Metabolites in leaf apoplastic wash fluid of mock-treated Arabidopsis thaliana dde2 ein2 pad4 sid2 quadruple mutants

The plants are quadruple mutants in the Col-0 background. They lack DDE2, EIN2, PAD4 and SID2, which impairs jasmonate synthesis, ethylene signalling and salicylic acid production and signalling, all central to plant defence. Their leaves were infiltrated with DMSO in water as a mock treatment. Eight hours later the apoplastic fluid was washed out with water containing ribitol, and polar compounds were derivatized and measured by gas chromatography-mass spectrometry.

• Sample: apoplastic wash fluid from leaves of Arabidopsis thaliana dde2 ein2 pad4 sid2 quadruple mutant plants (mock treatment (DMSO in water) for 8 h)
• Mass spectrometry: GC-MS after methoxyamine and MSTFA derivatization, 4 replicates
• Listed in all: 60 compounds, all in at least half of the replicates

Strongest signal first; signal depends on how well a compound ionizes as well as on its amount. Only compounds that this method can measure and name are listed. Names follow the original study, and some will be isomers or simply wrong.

| rank | molecule |
| --- | --- |
| 1 | Sucrose |
| 2 | Lactic acid |
| 3 | Acetoacetic acid |
| 4 | Citric acid |
| 5 | Glucose |
| 6 | Fructose |
| 7 | Urea |
| 8 | Fumaric acid |
| 9 | Phosphoric acid |
| 10 | Malic acid |
| 11 | Glutamic acid |
| 12 | Pyruvic acid |
| 13 | myo-Inositol |
| 14 | Glycerol |
| 15 | Alanine |
| 16 | Threonine |
| 17 | Aspartic acid |
| 18 | Serine |
| 19 | Succinic acid |
| 20 | Glycine |
| 21 | Threose |
| 22 | Heptacosane |
| 23 | 4-Isopropylbenzoic acid |
| 24 | Pipecolic acid |
| 25 | 1-Octadecene |
| 26 | 1-Hexadecanol |
| 27 | Eicosane |
| 28 | Glyceric acid |
| 29 | 3-Aminoisobutanoic acid |
| 30 | Hypotaurine |
| 31 | Sphingosine |
| 32 | Heptadecanoic acid |
| 33 | 2-Oxobutanoic acid |
| 34 | Oxalic acid |
| 35 | Hexadecene |
| 36 | Valine |
| 37 | Lauric acid |
| 38 | 5-Hydroxytryptophan |
| 39 | 4-Hydroxypyridine |
| 40 | Dehydroascorbic acid |
| 41 | Hydroxyacetone |
| 42 | Methyl beta-D-galactopyranoside |
| 43 | Capric acid |
| 44 | Caproic acid |
| 45 | Gentisic acid |
| 46 | Gluconic acid |
| 47 | Proline |
| 48 | Threitol |
| 49 | Benzyl alcohol |
| 50 | Galactinol |
| 51 | Threonic acid |
| 52 | Galactosamine |
| 53 | Arabinose |
| 54 | Isoleucine |
| 55 | Sphinganine |
| 56 | Lactamide |
| 57 | Xylitol |
| 58 | Tetracosane |
| 59 | 2,3-Dihydroxypyridine |
| 60 | beta-Alanine |

Sucrose is the most prominent compound, followed by lactic acid, glucose, fructose, urea and the organic acids citric, fumaric and malic acid. Glutamic acid leads the amino acids. Some contents of cells damaged while the fluid is extracted may end up in the wash.